# RHTO_06490 Carboxylesterase type B, Rhodotorula toruloides

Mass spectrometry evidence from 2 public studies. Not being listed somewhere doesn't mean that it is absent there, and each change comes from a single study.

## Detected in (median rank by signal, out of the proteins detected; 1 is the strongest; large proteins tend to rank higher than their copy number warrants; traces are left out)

cultured cells — no. 1400 of 3000 (2 studies, 1300 to 1400)

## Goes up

Rhodotorula toruloides cells grown on xylose in batch bioreactors | 120 h stationary phase vs 48 h exponential phase | 2x (n=3)
Rhodotorula toruloides cells grown on xylose in batch bioreactors | 168 h late stationary phase vs 48 h exponential phase | 1.6x (n=3)